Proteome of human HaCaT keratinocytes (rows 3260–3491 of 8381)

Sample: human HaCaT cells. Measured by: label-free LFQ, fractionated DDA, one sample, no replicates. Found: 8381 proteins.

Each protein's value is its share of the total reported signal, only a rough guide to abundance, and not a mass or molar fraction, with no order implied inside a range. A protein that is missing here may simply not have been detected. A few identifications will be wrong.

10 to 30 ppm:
- AAR2, Protein AAR2 homolog [Q9Y312]
- ABCB10, ATP-binding cassette sub-family B member 10, mitochondrial [Q9NRK6]
- ABRAXAS2, BRISC complex subunit Abraxas 2 [Q15018]
- ACOT8, Acyl-coenzyme A thioesterase 8 [O14734]
- ACSF2, Medium-chain acyl-CoA ligase ACSF2, mitochondrial [Q96CM8]
- ACSF3, Malonate--CoA ligase ACSF3, mitochondrial [Q4G176]
- ACTR1B, Beta-centractin [P42025]
- AJUBA, LIM domain-containing protein ajuba [Q96IF1]
- ANAPC2, Anaphase-promoting complex subunit 2 [Q9UJX6]
- ANKRD17, Ankyrin repeat domain-containing protein 17 [O75179]
- ANKS1A, Ankyrin repeat and SAM domain-containing protein 1A [Q92625]
- ANXA9, Annexin A9 [O76027]
- APP, Amyloid-beta precursor protein [P05067]
- ARHGAP18, Rho GTPase-activating protein 18 [Q8N392]
- ARHGEF10, Rho guanine nucleotide exchange factor 10 [O15013]
- ARID2, AT-rich interactive domain-containing protein 2 [Q68CP9]
- ARL6IP4, ADP-ribosylation factor-like protein 6-interacting protein 4 [Q66PJ3]
- ARMT1, Damage-control phosphatase ARMT1 [Q9H993]
- ATAD3B, ATPase family AAA domain-containing protein 3B [Q5T9A4]
- ATP6V1D, V-type proton ATPase subunit D [Q9Y5K8]
- B3KM58, glutaminase
- B4DGR9, Creatine kinase U-type, mitochondrial
- BACC1, BPTF-associated chromatin complex component 1 [Q8IXM2]
- BUD31, Protein BUD31 homolog [P41223]
- C15orf38-AP3S2, Arpin [A0A0A6YYH1]
- CASP4, Caspase-4 [P49662]
- CCDC178, Coiled-coil domain-containing protein 178 [Q5BJE1]
- CCNH, Cyclin-H [P51946]
- CDC16, Cell division cycle protein 16 homolog [Q13042]
- CDC42BPG, Serine/threonine-protein kinase MRCK gamma [Q6DT37]
- CDK7, Cyclin-dependent kinase 7 [P50613]
- CENPB, Major centromere autoantigen B [P07199]
- CES2, Cocaine esterase [O00748]
- CFAP20, Cilia- and flagella-associated protein 20 [Q9Y6A4]
- CHID1, Chitinase domain-containing protein 1 [Q9BWS9]
- CHTOP, Chromatin target of PRMT1 protein [Q9Y3Y2]
- CLASP2, CLIP-associating protein 1 [E7ERI8]
- CNPY3, Protein canopy homolog 3 [Q9BT09]
- COPS8, COP9 signalosome complex subunit 8 [Q99627]
- COX20, Cytochrome c oxidase assembly protein COX20, mitochondrial [Q5RI15]
- CRYBG3, Very large A-kinase anchor protein [Q68DQ2]
- CTDSPL2, CTD small phosphatase-like protein 2 [Q05D32]
- CTTNBP2NL, CTTNBP2 N-terminal-like protein [Q9P2B4]
- DAPK3, Death-associated protein kinase 3 [O43293]
- DDT3, D-dopachrome tautomerase 3 [A0A0F7RQT4]
- DKFZp667P103, Splicing regulatory glutamine/lysine-rich protein 1 [Q69YM5]
- DNAJC17, DnaJ homolog subfamily C member 17 [Q9NVM6]
- DPF2, Zinc finger protein ubi-d4 [Q92785]
- DUS2, tRNA-dihydrouridine(20) synthase [NAD(P)+]-like [Q9NX74]
- DUS3L, tRNA-dihydrouridine(47) synthase [NAD(P)(+)]-like [Q96G46]
- EARS2, Nondiscriminating glutamyl-tRNA synthetase EARS2, mitochondrial [Q5JPH6]
- EHBP1, EH domain-binding protein 1 [Q8NDI1]
- EIF4E2, Eukaryotic translation initiation factor 4E type 2 [O60573]
- EIF4EBP1, Eukaryotic translation initiation factor 4E-binding protein 1 [Q13541]
- EIPR1, EARP and GARP complex-interacting protein 1 [Q53HC9]
- ENO2, Gamma-enolase [P09104]
- ERCC2, General transcription and DNA repair factor IIH helicase subunit XPD [P18074]
- ERGIC2, Endoplasmic reticulum-Golgi intermediate compartment protein 2 [Q96RQ1]
- EXOSC1, Exosome complex component CSL4 [Q9Y3B2]
- FAM111B, Serine protease FAM111B [Q6SJ93]
- FANCD2, Fanconi anemia group D2 protein [Q9BXW9]
- FBXL18, F-box/LRR-repeat protein 18 [Q96ME1]
- FBXO22, F-box only protein 22 [Q8NEZ5]
- FXN, Frataxin, mitochondrial [Q16595]
- GABPA, GA-binding protein alpha chain [Q06546]
- GADD45GIP1, Large ribosomal subunit protein mL64 [Q8TAE8]
- GALK2, N-acetylgalactosamine kinase [Q01415]
- GAPD, glyceraldehyde-3-phosphate dehydrogenase (phosphorylating) [Q16768]
- GET4, Golgi to ER traffic protein 4 homolog [Q7L5D6]
- GGH, Gamma-glutamyl hydrolase [Q92820]
- GLB1, Beta-galactosidase [P16278]
- GOSR1, Golgi SNAP receptor complex member 1 [O95249]
- GRHL2, Grainyhead-like protein 2 homolog [Q6ISB3]
- GTF2E2, Transcription initiation factor IIE subunit beta [P29084]
- GTPBP10, GTP-binding protein 10 [A4D1E9]
- H6PD, GDH/6PGL endoplasmic bifunctional protein [O95479]
- HAX1, HCLS1-associated protein X-1 [O00165]
- HEATR3, HEAT repeat-containing protein 3 [Q7Z4Q2]
- HELZ2, 3'-5' exoribonuclease HELZ2 [Q9BYK8]
- HERC1, Probable E3 ubiquitin-protein ligase HERC1 [Q15751]
- HLA-E, HLA class I histocompatibility antigen, alpha chain E [P13747]
- HMG20A, High mobility group protein 20A [Q9NP66]
- HRAS, GTPase HRas [P01112]
- HTT, Huntingtin [P42858]
- IDI1, Isopentenyl-diphosphate Delta-isomerase 1 [Q13907]
- IKBKG, NF-kappa-B essential modulator [Q9Y6K9]
- IMPA1, Inositol monophosphatase 1 [P29218]
- INCENP, Inner centromere protein [Q9NQS7]
- INTS4, Integrator complex subunit 4 [Q96HW7]
- IREB2, Iron-responsive element-binding protein 2 [P48200]
- IRF2BPL, Probable E3 ubiquitin-protein ligase IRF2BPL [Q9H1B7]
- IRGQ, Immunity-related GTPase family Q protein [Q8WZA9]
- IRS1, Insulin receptor substrate 1 [P35568]
- ISG20L2, Interferon-stimulated 20 kDa exonuclease-like 2 [Q9H9L3]
- ITPRID2, Protein ITPRID2 [P28290]
- KIAA2013, Uncharacterized protein KIAA2013 [Q8IYS2]
- KIF13B, Kinesin-like protein KIF13B [Q9NQT8]
- KLC4, Kinesin light chain 4 [Q9NSK0]
- KRT86, Keratin, type II cuticular Hb6 [O43790]
- LAMTOR5, Ragulator complex protein LAMTOR5 [O43504]
- LSM12, Protein LSM12 [Q3MHD2]
- MADD, MAP kinase-activating death domain protein [Q8WXG6]
- MAL2, Protein MAL2 [Q969L2]
- MAN2B1, Lysosomal alpha-mannosidase [O00754]
- MAP7D3, MAP7 domain-containing protein 3 [Q8IWC1]
- MED14, Mediator of RNA polymerase II transcription subunit 14 [O60244]
- MFF, Mitochondrial fission factor [Q9GZY8]
- MLH1, DNA mismatch repair protein Mlh1 [P40692]
- MORC2, ATPase MORC2 [Q9Y6X9]
- MRPL14, Large ribosomal subunit protein uL14m [Q6P1L8]
- MRPL16, Large ribosomal subunit protein uL16m [Q9NX20]
- MRPS10, Small ribosomal subunit protein uS10m [P82664]
- MRPS26, Small ribosomal subunit protein mS26 [Q9BYN8]
- N4BP1, NEDD4-binding protein 1 [O75113]
- NAPG, Gamma-soluble NSF attachment protein [Q99747]
- NBAS, NBAS subunit of NRZ tethering complex [A2RRP1]
- NCAPG2, Condensin-2 complex subunit G2 [Q86XI2]
- NDUFA2, NADH dehydrogenase [ubiquinone] 1 alpha subcomplex subunit 2 [O43678]
- NDUFA3, NADH dehydrogenase [ubiquinone] 1 alpha subcomplex subunit 3 [O95167]
- NDUFS4, NADH dehydrogenase [ubiquinone] iron-sulfur protein 4, mitochondrial [O43181]
- NDUFS7, NADH dehydrogenase [ubiquinone] iron-sulfur protein 7, mitochondrial [O75251]
- NEK7, Serine/threonine-protein kinase Nek7 [Q8TDX7]
- NHERF2, Na(+)/H(+) exchange regulatory cofactor NHE-RF2 [Q15599]
- NIPSNAP3A, Protein NipSnap homolog 3A [Q9UFN0]
- NOL3, Nucleolar protein 3 [O60936]
- NR2C2AP, Nuclear receptor 2C2-associated protein [Q86WQ0]
- NUB1, NEDD8 ultimate buster 1 [Q9Y5A7]
- NUBP1, Cytosolic Fe-S cluster assembly factor NUBP1 [P53384]
- NUF2, Kinetochore protein Nuf2 [Q9BZD4]
- ORC3, Origin recognition complex subunit 3 [Q9UBD5]
- OS9, Protein OS-9 [Q13438]
- OTUD7B, OTU domain-containing protein 7B [Q6GQQ9]
- PACS1, Phosphofurin acidic cluster sorting protein 1 [Q6VY07]
- PCF11, Pre-mRNA cleavage complex 2 protein Pcf11 [O94913]
- PDPR, Pyruvate dehydrogenase phosphatase regulatory subunit, mitochondrial [Q8NCN5]
- PEX11B, Peroxisomal membrane protein 11B [O96011]
- PIEZO1, Piezo-type mechanosensitive ion channel component 1 [Q92508]
- PISD, Phosphatidylserine decarboxylase proenzyme, mitochondrial [Q9UG56]
- PKP4, Plakophilin-4 [Q99569]
- PM20D2, Xaa-Arg dipeptidase [Q8IYS1]
- PNKP, Bifunctional polynucleotide phosphatase/kinase [Q96T60]
- PNPLA6, Patatin-like phospholipase domain-containing protein 6 [Q8IY17]
- POLR1D, DNA-directed RNA polymerases I and III subunit RPAC2 [P0DPB6]
- POLR3A, DNA-directed RNA polymerase III subunit RPC1 [O14802]
- PRKAG1, 5'-AMP-activated protein kinase subunit gamma-1 [P54619]
- PTRHD1, Putative peptidyl-tRNA hydrolase PTRHD1 [Q6GMV3]
- PURA, Transcriptional activator protein Pur-alpha [Q00577]
- QRICH1, Transcriptional regulator QRICH1 [Q2TAL8]
- RAB11FIP5, Rab11 family-interacting protein 5 [Q9BXF6]
- RBBP8, DNA endonuclease RBBP8 [Q99708]
- RBM19, Probable RNA-binding protein 19 [Q9Y4C8]
- RBM6, RNA-binding protein 6 [P78332]
- RDH14, Retinol dehydrogenase 14 [Q9HBH5]
- REEP3, Receptor expression-enhancing protein 3 [Q6NUK4]
- REPS1, RalBP1-associated Eps domain-containing protein 1 [Q96D71]
- RFC1, Replication factor C subunit 1 [P35251]
- RHOBTB3, Rho-related BTB domain-containing protein 3 [O94955]
- RHOT1, Mitochondrial Rho GTPase [H7BXZ6]
- RMC1, Regulator of MON1-CCZ1 complex [Q96DM3]
- RNMT, mRNA cap guanine-N(7) methyltransferase [O43148]
- RPS27L, Ribosomal protein eS27-like [Q71UM5]
- RRP8, Ribosomal RNA-processing protein 8 [O43159]
- SBNO1, Protein strawberry notch homolog 1 [A3KN83]
- SCEL, Sciellin [O95171]
- SDC1, Syndecan-1 [P18827]
- SERF2, Small EDRK-rich factor 2 [P84101]
- SIPA1L2, Signal-induced proliferation-associated 1-like protein 2 [Q9P2F8]
- SLAIN2, SLAIN motif-containing protein 2 [Q9P270]
- SLC25A4, ADP/ATP translocase 1 [P12235]
- SLC29A1, Equilibrative nucleoside transporter 1 [Q99808]
- SLC35B2, Adenosine 3'-phospho 5'-phosphosulfate transporter 1 [Q8TB61]
- SLX9, Ribosome biogenesis protein SLX9 homolog [Q9NSI2]
- SMARCA1, SWI/SNF-related matrix-associated actin-dependent regulator of chromatin subfamily A member 1 [P28370]
- SMC5, Structural maintenance of chromosomes protein 5 [Q8IY18]
- SNAP29, Synaptosomal-associated protein 29 [O95721]
- SORL1, Sortilin-related receptor [Q92673]
- SP100, Nuclear autoantigen Sp-100 [P23497]
- SPAG7, Sperm-associated antigen 7 [O75391]
- SRC, Proto-oncogene tyrosine-protein kinase Src [P12931]
- SRP19, Signal recognition particle 19 kDa protein [P09132]
- SRSF4, Serine/arginine-rich splicing factor 4 [Q08170]
- STAG1, Cohesin subunit SA-1 [Q8WVM7]
- STK38, Serine/threonine-protein kinase 38 [Q15208]
- STRN4, Striatin-4 [Q9NRL3]
- STX7, Syntaxin-7 [O15400]
- STX8, Syntaxin-8 [Q9UNK0]
- SYNE1, Nesprin-1 [Q8NF91]
- TBC1D9B, TBC1 domain family member 9B [Q66K14]
- TBCC, Tubulin-specific chaperone C [Q15814]
- TCEAL3/TCEAL6, Transcription elongation factor A protein-like 3 [Q969E4]
- TCIRG1, V-type proton ATPase 116 kDa subunit a 3 [Q13488]
- TIMMDC1, Complex I assembly factor TIMMDC1, mitochondrial [Q9NPL8]
- TLE3, Transducin-like enhancer protein 3 [Q04726]
- TMEM11, Transmembrane protein 11, mitochondrial [P17152]
- TMEM165, Putative divalent cation/proton antiporter TMEM165 [Q9HC07]
- TMEM41B, Transmembrane protein 41B [Q5BJD5]
- TMEM87A, Transmembrane protein 87A [Q8NBN3]
- TMF1, TATA element modulatory factor [P82094]
- TNIK, TRAF2 and NCK-interacting protein kinase [Q9UKE5]
- TOPBP1, DNA topoisomerase 2-binding protein 1 [A7E2X7]
- TOR1A, Torsin-1A [O14656]
- TRAPPC8, Trafficking protein particle complex subunit 8 [Q9Y2L5]
- TRMT5, tRNA (guanine(37)-N(1))-methyltransferase [Q32P41]
- TUFT1, Tuftelin [Q9NNX1]
- TXLNG, Gamma-taxilin [Q9NUQ3]
- UBE2D3, Ubiquitin-conjugating enzyme E2 D3 [P61077]
- UBE2H, Ubiquitin-conjugating enzyme E2 H [P62256]
- UBL5, Ubiquitin-like protein 5 [Q9BZL1]
- UBQLN2, Ubiquilin-2 [Q9UHD9]
- UBR7, Putative E3 ubiquitin-protein ligase UBR7 [Q8N806]
- UEVLD, Ubiquitin-conjugating enzyme E2 variant 3 [Q8IX04]
- UFSP2, Ufm1-specific protease 2 [Q9NUQ7]
- UGT1A6, UDP-glucuronosyltransferase 1A6 [P19224]
- UQCC2, Ubiquinol-cytochrome c reductase complex assembly factor 2 [Q9BRT2]
- USP28, Ubiquitin carboxyl-terminal hydrolase 28 [Q96RU2]
- VIPAS39, Spermatogenesis-defective protein 39 homolog [Q9H9C1]
- VIRMA, Protein virilizer homolog [Q69YN4]
- VPS16, Vacuolar protein sorting-associated protein 16 homolog [Q9H269]
- VPS26B, Vacuolar protein sorting-associated protein 26B [Q4G0F5]
- VPS53, Vacuolar protein sorting-associated protein 53 homolog [Q5VIR6]
- VTI1B, Vesicle transport through interaction with t-SNAREs homolog 1B [Q9UEU0]
- WASL, Actin nucleation-promoting factor WASL [O00401]
- WDFY1, WD repeat and FYVE domain-containing protein 1 [Q8IWB7]
- XRN1, 5'-3' exoribonuclease 1 [Q8IZH2]
- YIPF5, Protein YIPF5 [Q969M3]
- ZC3HC1, Zinc finger C3HC-type protein 1 [Q86WB0]
- ZFP91, E3 ubiquitin-protein ligase ZFP91 [Q96JP5]
- ZFPL1, Zinc finger protein-like 1 [O95159]
- ZMYND8, MYND-type zinc finger-containing chromatin reader ZMYND8 [Q9ULU4]
- ZNF148, Zinc finger protein 148 [Q9UQR1]
- ZNHIT2, Zinc finger HIT domain-containing protein 2 [Q9UHR6]
- ZZEF1, Zinc finger ZZ-type and EF-hand domain-containing protein 1 [O43149]